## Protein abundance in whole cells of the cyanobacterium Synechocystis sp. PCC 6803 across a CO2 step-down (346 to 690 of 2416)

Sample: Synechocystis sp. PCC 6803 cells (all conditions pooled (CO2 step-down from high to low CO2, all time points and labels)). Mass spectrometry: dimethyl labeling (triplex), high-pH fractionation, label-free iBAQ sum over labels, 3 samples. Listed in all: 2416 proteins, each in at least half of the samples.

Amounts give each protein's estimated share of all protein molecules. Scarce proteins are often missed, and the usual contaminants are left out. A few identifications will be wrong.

rank	id	accession	protein	share (%)
346	psbL	Q55354	Photosystem II reaction center protein L	0.044
347	slr0731	slr0731	Slr0731 protein	0.044
348	slr1909	slr1909	two-component response regulator NarL subfamily	0.044
349	hemB	P77969	Delta-aminolevulinic acid dehydratase	0.044
350	sll1298	P73163	Putative carboxymethylenebutenolidase	0.044
351	ssl0294	P74786	UPF0426 protein ssl0294	0.044
352	sll1545	sll1545	glutathione S-transferase	0.044
353	slr1470	slr1470	Slr1470 protein	0.043
354	psbY	P73676	Photosystem II reaction center protein Y	0.043
355	ssl3549	ssl3549	Ssl3549 protein	0.043
356	pbsA1	P72849	Heme oxygenase 1	0.043
357	sll0395	sll0395	phosphoglycerate mutase	0.043
358	slr0171	slr0171	photosystem I assembly related protein Ycf37	0.043
359	pgi	P52983	Glucose-6-phosphate isomerase	0.043
360	rps1b	P74142	Small ribosomal subunit protein bS1B	0.042
361	chlM	Q55467	Magnesium-protoporphyrin O-methyltransferase	0.042
362	sll0173	sll0173	virginiamycin B hydrolase, periplasmic protein	0.042
363	tal	P72797	Transaldolase	0.042
364	slr0670	slr0670	Slr0670 protein	0.041
365	psaK2	P74564	Photosystem I reaction center subunit PsaK 2	0.041
366	slr0288	slr0288	glutamate--ammonia ligase	0.04
367	sll0422	P74383	Isoaspartyl peptidase/L-asparaginase	0.04
368	argJ	P74122	Arginine biosynthesis bifunctional protein ArgJ	0.04
369	slr0161	slr0161	twitching motility protein PilT	0.039
370	ssr3341	ssr3341	Ssr3341 protein	0.039
371	slr1934	slr1934	pyruvate dehydrogenase E1 component, alpha subunit	0.039
372	sll1388	P74148	Universal stress protein Sll1388	0.039
373	sll0982	P73152	Uncharacterized thylakoid-associated protein sll0982	0.039
374	slr1949	P74511	Thylakoid membrane protein slr1949	0.039
375	slr1694	slr1694	expression activator appA homolog	0.038
376	slr1512	slr1512	sodium-dependent bicarbonate transporter	0.038
377	slr1139	P73263	Thioredoxin-like protein slr1139	0.038
378	sll7086	sll7086	unknown protein	0.038
379	sll1734	sll1734	protein involved in low CO2-inducible, high affinity CO2 uptake	0.038
380	sll1109	sll1109	Sll1109 protein	0.038
381	sepF	P73376	Cell division protein SepF	0.038
382	cysK	P73410	Cysteine synthase	0.037
383	sll0039	sll0039	positive phototaxis protein, two-component response regulator CheY subfamily	0.037
384	sll1757	sll1757	Sll1757 protein	0.037
385	glgC	P52415	Glucose-1-phosphate adenylyltransferase	0.037
386	slr2101	slr2101	Slr2101 protein	0.037
387	slr1982	slr1982	two-component response regulator CheY subfamily	0.037
388	futA1	P72827	Iron uptake protein A1	0.037
389	atpB	P27178	ATP synthase subunit a	0.037
390	flpA	P74433	Protein FLAP1 homolog A	0.037
391	slr0006	slr0006	unknown protein	0.036
392	ndhG	P26523	NAD(P)H-quinone oxidoreductase chain 6	0.036
393	ycf4	P72705	Photosystem I assembly protein Ycf4	0.036
394	ssl3044	ssl3044	probable ferredoxin	0.036
395	pyrH	P74457	Uridylate kinase	0.036
396	ccmK3	P73406	Carboxysome shell protein CcmK3	0.036
397	ureB	P74386	Urease subunit beta	0.035
398	ssl0105	ssl0105	hypothetical protein	0.035
399	sll1583	sll1583	unknown protein	0.035
400	sll1618	sll1618	Sll1618 protein	0.035
401	slr1161	slr1161	Slr1161 protein	0.035
402	kaiB1	P74645	Circadian clock oscillator protein KaiB1	0.035
403	slr1097	slr1097	Slr1097 protein	0.034
404	petD	P27589	Cytochrome b6-f complex subunit 4	0.034
405	bioU	Q55650	(S)-8-amino-7-oxononanoate synthase BioU	0.034
406	sll0934	sll0934	carboxysome formation protein CcmA	0.034
407	ccmL	P72759	Carboxysome shell vertex protein CcmL	0.034
408	phaB	P73826	Acetoacetyl-CoA reductase	0.034
409	slr0036	slr0036	aspartate aminotransferase	0.034
410	sll1305	sll1305	probable hydrolase	0.034
411	ureA	P73796	Urease subunit gamma	0.033
412	slr1856	slr1856	phosphoprotein substrate of icfG gene cluster	0.033
413	slr1533	slr1533	Slr1533 protein	0.033
414	cpcS1	P73747	Chromophore lyase CpcS/CpeS 1	0.033
415	slr0645	slr0645	Slr0645 protein	0.033
416	sll0858	sll0858	Sll0858 protein	0.033
417	argD	P73133	Acetylornithine aminotransferase	0.033
418	infC	P72874	Translation initiation factor IF-3	0.032
419	dapB	P72642	4-hydroxy-tetrahydrodipicolinate reductase	0.032
420	glbN	P73925	Group 1 truncated hemoglobin GlbN	0.032
421	sll1835	sll1835	periplasmic protein, function unknown	0.032
422	sll0576	sll0576	putative sugar-nucleotide epimerase/dehydratease	0.032
423	leuD	P74207	3-isopropylmalate dehydratase small subunit	0.032
424	slr0740	slr0740	Slr0740 protein	0.032
425	ssl2667	ssl2667	an assembly factor for iron-sulfur culsters	0.032
426	hhoA	P72780	Putative serine protease HhoA	0.032
427	sll0553	sll0553	Sll0553 protein	0.031
428	pgl	P74618	6-phosphogluconolactonase	0.031
429	sll0493	sll0493	Sll0493 protein	0.031
430	sll1721	sll1721	pyruvate dehydrogenase E1 component, beta subunit	0.031
431	slr0250	slr0250	Slr0250 protein	0.031
432	slr1043	slr1043	similar to chemotaxis protein CheW	0.03
433	chlI	P51634	Magnesium-chelatase subunit ChlI	0.03
434	slr0075	Q55791	Probable ATP-dependent transporter slr0075	0.03
435	ycf48	P73069	Photosystem II assembly lipoprotein Ycf48	0.03
436	slr0298	slr0298	FraH protein homolog	0.03
437	slr1472	slr1472	Slr1472 protein	0.029
438	slr1042	slr1042	two-component response regulator CheY subfamily	0.029
439	slr0769	slr0769	Slr0769 protein	0.029
440	pyrE	Q55574	Orotate phosphoribosyltransferase	0.029
441	slr0242	slr0242	bacterioferritin comigratory protein homolog	0.029
442	sll1021	P72929	Flotillin family inner membrane protein sll1021	0.029
443	sll0726	sll0726	phosphoglucomutase	0.029
444	upp	P72753	Uracil phosphoribosyltransferase	0.029
445	sll0208	Q55688	Aldehyde decarbonylase	0.029
446	slr0941	slr0941	Slr0941 protein	0.029
447	slr1970	slr1970	Slr1970 protein	0.029
448	ftsH4	P73437	ATP-dependent zinc metalloprotease FtsH 4	0.029
449	sigA	P74565	RNA polymerase sigma factor SigA	0.028
450	pyrR	Q55758	Bifunctional protein PyrR	0.028
451	sll1581	sll1581	hypothetical protein	0.028
452	slr0148	slr0148	Ferredoxin	0.028
453	sll0006	sll0006	putative aminotransferase	0.028
454	slr0042	slr0042	probable porin	0.028
455	sll0180	sll0180	Sll0180 protein	0.028
456	sll1680	sll1680	peptide-methionine (R)-S-oxide reductase	0.028
457	sll1358	sll1358	putative oxalate decarboxylase, periplasmic protein	0.028
458	sll0041	Q55445	Putative methyl-accepting chemotaxis protein sll0041	0.028
459	sll0887	sll0887	putative modulator of DNA gyrase	0.028
460	slr0942	P74308	Aldo/keto reductase slr0942	0.028
461	slr1220	slr1220	Slr1220 protein	0.028
462	sll1212	sll1212	GDP-mannose 4,6-dehydratase	0.027
463	gloA	Q55595	Probable lactoylglutathione lyase	0.027
464	minD	Q55900	Septum site-determining protein MinD	0.027
465	adk2	P72641	Adenylate kinase 2	0.027
466	msrA1	P72622	Peptide methionine sulfoxide reductase MsrA 1	0.027
467	slr1106	slr1106	prohibitin	0.027
468	sll1491	P74598	Uncharacterized WD repeat-containing protein sll1491	0.027
469	pheS	Q55187	Phenylalanine--tRNA ligase alpha subunit	0.027
470	slr5126	slr5126	unknown protein	0.027
471	slr0146	slr0146	Slr0146 protein	0.027
472	ntcA	P33779	Global nitrogen regulator	0.027
473	sll0274	sll0274	Sll0274 protein	0.027
474	chlP	Q55087	Geranylgeranyl diphosphate reductase	0.027
475	slr1367	slr1367	glycogen phosphorylase	0.027
476	secE	P38382	Protein translocase subunit SecE	0.026
477	slr0898	slr0898	ferredoxin--nitrite reductase	0.026
478	sll1891	sll1891	unknown protein	0.026
479	ftsH3	P72991	ATP-dependent zinc metalloprotease FtsH 3	0.026
480	fur	P74739	Ferric uptake regulation protein	0.026
481	pepA	P73971	Probable cytosol aminopeptidase	0.026
482	slr1437	slr1437	unknown protein	0.026
483	slr0607	slr0607	Slr0607 protein	0.026
484	sll1292	sll1292	two-component response regulator CheY subfamily	0.026
485	slr2071	slr2071	unknown protein	0.026
486	slr0376	slr0376	Slr0376 protein	0.026
487	sat	P74241	Sulfate adenylyltransferase	0.025
488	ispG	P73672	4-hydroxy-3-methylbut-2-en-1-yl diphosphate synthase (ferredoxin)	0.025
489	slr1576	slr1576	unknown protein	0.025
490	rpmG	P48958	Large ribosomal subunit protein bL33	0.025
491	zwf	P73411	Glucose-6-phosphate 1-dehydrogenase	0.025
492	fabF	P73283	3-oxoacyl-[acyl-carrier-protein] synthase 2	0.025
493	slr1322	P74002	Metalloprotease slr1322	0.025
494	aspC	Q55128	Aspartate aminotransferase	0.025
495	ftrC	Q55389	Ferredoxin-thioredoxin reductase, catalytic chain	0.025
496	sll0915	sll0915	periplasmic protease	0.024
497	rpoC2	P73334	DNA-directed RNA polymerase subunit beta'	0.024
498	sll1771	sll1771	protein serin-threonin phosphatase	0.024
499	sll0314	sll0314	periplasmic protein, function unknown	0.024
500	icd	P80046	Isocitrate dehydrogenase [NADP]	0.024
501	ccaA	Q54735	Carbonic anhydrase	0.024
502	ssl0483	ssl0483	Ssl0483 protein	0.024
503	hisA	P74561	1-(5-phosphoribosyl)-5-[(5-phosphoribosylamino)methylideneamino] imidazole-4-carboxamide isomerase	0.024
504	slr1274	slr1274	probable fimbrial assembly protein PilM, required for motility	0.024
505	sll1667	sll1667	periplasmic protein, similar to mitochondrial outer membrane 72K protein	0.024
506	slr0575	Q55403	Thylakoid membrane protein slr0575	0.024
507	leuB	P73960	3-isopropylmalate dehydrogenase	0.024
508	sll1284	sll1284	esterase	0.024
509	sll1218	sll1218	hypothetical protein YCF39	0.024
510	dapF	P74667	Diaminopimelate epimerase	0.024
511	thrC	P74193	Threonine synthase	0.023
512	phaP	P73545	Phasin PhaP	0.023
513	sll0224	sll0224	amino-acid ABC transporter binding protein	0.023
514	purC	P73471	Phosphoribosylaminoimidazole-succinocarboxamide synthase	0.023
515	minE	Q55899	Putative cell division topological specificity factor	0.023
516	rbcR	P73123	Probable RuBisCO transcriptional regulator	0.023
517	rre1	P72781	Response regulator Rre1	0.023
518	slr1723	slr1723	permease protein of sugar ABC transporter	0.023
519	dnaK1	Q55154	Chaperone protein dnaK1	0.023
520	sll0755	Q55624	Putative peroxiredoxin sll0755	0.023
521	sll1892	sll1892	unknown protein	0.023
522	slr0743	slr0743	similar to N utilization substance protein	0.023
523	cpcS2	P73092	Chromophore lyase CpcS/CpeS 2	0.023
524	slr1140	slr1140	DegT/DnrJ/EryC1/StrS family protein	0.023
525	folB	P74342	Probable dihydroneopterin aldolase	0.022
526	sll0596	sll0596	Sll0596 protein	0.022
527	lysA	Q55484	Diaminopimelate decarboxylase	0.022
528	sll0749	sll0749	Sll0749 protein	0.022
529	ssr2406	ssr2406	unknown protein	0.022
530	crtQ	P74306	Zeta-carotene desaturase	0.022
531	slr0841	slr0841	periplasmic protein, function unknown	0.022
532	gatB	P74215	Aspartyl/glutamyl-tRNA(Asn/Gln) amidotransferase subunit B	0.022
533	gap1	P49433	Glyceraldehyde-3-phosphate dehydrogenase 1	0.022
534	slr0962	slr0962	unknown protein	0.022
535	rbfA	Q55625	Ribosome-binding factor A	0.022
536	mtnP	P0DJF8	S-methyl-5'-thioadenosine phosphorylase	0.022
537	ftsH2	Q55700	ATP-dependent zinc metalloprotease FtsH 2	0.022
538	slr1724	slr1724	Slr1724 protein	0.022
539	sll0185	sll0185	Sll0185 protein	0.022
540	slr5051	slr5051	unknown protein	0.022
541	sll1863	sll1863	unknown protein	0.022
542	sll0064	sll0064	periplasmic protein, putative polar amino acid transport system substrate-binding protein	0.022
543	slr1275	slr1275	Slr1275 protein	0.022
544	slr1796	P72804	Thylakoid membrane protein slr1796	0.021
545	rub	P73068	Rubredoxin	0.021
546	sll0400	Q55129	Uncharacterized protein sll0400	0.021
547	rpoB	P77965	DNA-directed RNA polymerase subunit beta	0.021
548	sll1213	sll1213	GDP-fucose synthetase	0.021
549	slr0650	slr0650	Slr0650 protein	0.021
550	hliD	P72932	High light-inducible protein HliD	0.021
551	ycf3	P74063	Photosystem I assembly protein Ycf3	0.021
552	gatA	P73558	Glutamyl-tRNA(Gln) amidotransferase subunit A	0.021
553	rpmF	P73014	Large ribosomal subunit protein bL32	0.021
554	sll1514	sll1514	16.6 kDa small heat shock protein, molecular chaperone	0.021
555	asd	Q55512	Aspartate-semialdehyde dehydrogenase	0.021
556	nrdR	Q55622	Transcriptional repressor NrdR	0.021
557	purQ	Q55843	Phosphoribosylformylglycinamidine synthase subunit PurQ	0.021
558	slr1659	slr1659	Slr1659 protein	0.02
559	purA	P73290	Adenylosuccinate synthetase	0.02
560	slr1958	slr1958	unknown protein	0.02
561	slr1541	slr1541	Slr1541 protein	0.02
562	secA	Q55709	Protein translocase subunit SecA	0.02
563	ssr0332	ssr0332	Ssr0332 protein	0.02
564	ssl1918	ssl1918	Ssl1918 protein	0.02
565	dfa2	P72723	Putative diflavin flavoprotein A 2	0.02
566	ssr1765	P72913	UPF0150 protein ssr1765	0.02
567	comB	P73849	Probable 2-phosphosulfolactate phosphatase	0.02
568	slr1101	P72745	Universal stress protein Slr1101	0.02
569	slr1944	slr1944	periplasmic protein, function unknown	0.02
570	sml0011	sml0011	hypothetical protein	0.02
571	sll1533	sll1533	twitching mobility protein	0.02
572	lpdA	P72740	Dihydrolipoyl dehydrogenase	0.02
573	slr0150	slr0150	ferredoxin, petF-like protein	0.02
574	sll1652	sll1652	Sll1652 protein	0.02
575	slr1732	slr1732	Slr1732 protein	0.02
576	opcA	P73720	Putative OxPP cycle protein OpcA	0.019
577	sll0430	sll0430	HtpG, heat shock protein 90, molecular chaperone	0.019
578	slr1658	slr1658	unknown protein	0.019
579	yidC	P74155	Membrane protein insertase YidC	0.019
580	sll0661	sll0661	hypothetical protein YCF35	0.019
581	pdxJ	P72776	Pyridoxine 5'-phosphate synthase	0.019
582	glmS	P72720	Glutamine--fructose-6-phosphate aminotransferase [isomerizing]	0.019
583	fabD	P73242	Malonyl CoA-acyl carrier protein transacylase	0.019
584	slr0721	slr0721	malic enzyme	0.019
585	sll1620	sll1620	Sll1620 protein	0.019
586	slr1540	slr1540	mRNA-binding protein	0.019
587	slr0606	slr0606	Slr0606 protein	0.019
588	sll0685	sll0685	Sll0685 protein	0.019
589	leuC	P54384	3-isopropylmalate dehydratase large subunit	0.019
590	slr0280	slr0280	Slr0280 protein	0.019
591	sll1118	P73346	UPF0145 protein sll118	0.019
592	slr0624	slr0624	UDP-N-acetylglucosamine 2-epimerase	0.019
593	slr1410	P73595	Uncharacterized WD repeat-containing protein slr1410	0.019
594	slr1338	slr1338	Slr1338 protein	0.018
595	slr0144	slr0144	Slr0144 protein	0.018
596	slr1409	P73594	WD repeat-containing protein slr1409	0.018
597	dfa1	Q55393	Diflavin flavoprotein A 1	0.018
598	sll0301	sll0301	Sll0301 protein	0.018
599	slr0398	slr0398	unknown protein	0.018
600	slr1702	slr1702	Slr1702 protein	0.018
601	arsI2/arsI1	Q6YRW7	Arsenate reductase ArsI2	0.018
602	sll0577	sll0577	Sll0577 protein	0.018
603	apt	P73935	Adenine phosphoribosyltransferase	0.018
604	slr0600	slr0600	NADP-thioredoxin reductase	0.018
605	sll0221	sll0221	bacterioferritin comigratory protein	0.018
606	slr2122	slr2122	Slr2122 protein	0.018
607	slr0909	slr0909	unknown protein	0.017
608	slr0453	P74690	Probable phosphoketolase	0.017
609	slr0260	slr0260	cob(I)alamin adenosyltransferase	0.017
610	slr2041	slr2041	probable two-component response regulator	0.017
611	dfa4	P72721	Putative diflavin flavoprotein A 4	0.017
612	ycf39	P74429	Photosystem II assembly factor Ycf39	0.017
613	thiC	Q55894	Phosphomethylpyrimidine synthase	0.017
614	sll1537	sll1537	similar to mutator MutT protein	0.017
615	slr0063	slr0063	pilus biogenesis protein homologous to general secretion pathway protein E	0.017
616	slr1263	slr1263	Slr1263 protein	0.017
617	slr1704	slr1704	Slr1704 protein	0.017
618	nrtC	P73450	Nitrate import ATP-binding protein NrtC	0.017
619	slr1519	slr1519	hypothetical protein	0.017
620	rpoC1	P74177	DNA-directed RNA polymerase subunit gamma	0.017
621	ndhA	P26522	NAD(P)H-quinone oxidoreductase subunit 1	0.017
622	argF	Q55497	Ornithine carbamoyltransferase	0.017
623	gltA	Q59977	Citrate synthase	0.017
624	nusB	P74395	Transcription antitermination protein NusB	0.017
625	glgA1	P74521	Glycogen synthase 1	0.017
626	ispF	P73426	2-C-methyl-D-erythritol 2,4-cyclodiphosphate synthase	0.017
627	slr0374	slr0374	Uncharacterized AAA domain-containing protein ycf46	0.017
628	pheT	P74296	Phenylalanine--tRNA ligase beta subunit	0.016
629	recA	P74737	Protein RecA	0.016
630	sbpA	Q01903	Sulfate-binding protein	0.016
631	purH	P74741	Bifunctional purine biosynthesis protein PurH	0.016
632	slr0609	slr0609	47 kD protein	0.016
633	sll0854	sll0854	Sll0854 protein	0.016
634	glgA2	P72623	Probable glycogen synthase 2	0.016
635	slr2070	slr2070	Slr2070 protein	0.016
636	slr1861	slr1861	probable sigma regulatory factor	0.016
637	slr0333	slr0333	unknown protein	0.016
638	sll0162	sll0162	Sll0162 protein	0.016
639	slr1666	slr1666	pleiotropic regulatory protein homolog	0.016
640	slr0039	Q55458	Uncharacterized protein slr0039	0.016
641	slr0678	P72942	Putative biopolymer transport protein ExbD	0.016
642	slr1240	slr1240	unknown protein	0.016
643	sll0245	sll0245	probable GTP binding protein	0.016
644	cphB	P73832	Cyanophycinase	0.016
645	slr0651	slr0651	Slr0651 protein	0.016
646	slr1855	slr1855	unknown protein	0.016
647	slr1900	slr1900	Slr1900 protein	0.016
648	sll0735	sll0735	Sll0735 protein	0.016
649	trpA	P77960	Tryptophan synthase alpha chain	0.016
650	sll0761	sll0761	unknown protein	0.015
651	slr1763	slr1763	probable methyltransferase	0.015
652	slr0583	slr0583	similar to GDP-fucose synthetase	0.015
653	slr0477	slr0477	phosphoribosylglycinamide formyltransferase	0.015
654	sll1314	sll1314	putative C4-dicarboxylase binding protein, periplasmic protein	0.015
655	purB	P74384	Adenylosuccinate lyase	0.015
656	sll0601	P55175	Deaminated glutathione amidase	0.015
657	sll1568	sll1568	fibrillin	0.015
658	slr1826	slr1826	Slr1826 protein	0.015
659	prs	Q55848	Ribose-phosphate pyrophosphokinase	0.015
660	slr0055	slr0055	anthranilate synthase component II	0.015
661	ndhF	Q55429	NAD(P)H-quinone oxidoreductase chain 5	0.015
662	hisC	P73807	Histidinol-phosphate aminotransferase	0.015
663	acsA	Q55404	Acetyl-coenzyme A synthetase	0.015
664	slr1044	slr1044	methyl-accepting chemotaxis protein, required for the biogenesis of thick pilli	0.015
665	sll1239	sll1239	unknown protein	0.015
666	slr0581	slr0581	unknown protein	0.015
667	pyk2	P73534	Pyruvate kinase 2	0.015
668	slr1223	P73467	Epimerase family protein slr1223	0.015
669	slr1794	slr1794	probable anion transporting ATPase	0.015
670	slr0145	slr0145	unknown protein	0.015
671	fda	P74309	Fructose-bisphosphate aldolase class 1	0.015
672	pdxH	P74211	Pyridoxine/pyridoxamine 5'-phosphate oxidase	0.015
673	glgB	P52981	1,4-alpha-glucan branching enzyme GlgB	0.015
674	sll0645	sll0645	unknown protein	0.015
675	ftsY	P73930	Signal recognition particle receptor FtsY	0.014
676	slr1342	slr1342	Slr1342 protein	0.014
677	katG	P73911	Catalase-peroxidase	0.014
678	slr0049	Q55131	Carboxyaminopropylagmatine dehydrogenase	0.014
679	slr1877	slr1877	2-hydroxyhepta-2,4-diene-1,7-dioate isomerase	0.014
680	sll0623	sll0623	unknown protein	0.014
681	sll1258	sll1258	dCTP deaminase	0.014
682	slr1127	slr1127	unknown protein	0.014
683	sll1961	sll1961	Sll1961 protein	0.014
684	acnB	P74582	Aconitate hydratase B	0.014
685	slr2048	slr2048	periplasmic protein, function unknown	0.014
686	sll0756	sll0756	unknown protein	0.014
687	sll1526	P74360	Uncharacterized protein sll1526	0.014
688	slr0362	slr0362	Slr0362 protein	0.014
689	dnaN	P72856	Beta sliding clamp	0.014
690	sll0381	sll0381	Sll0381 protein	0.014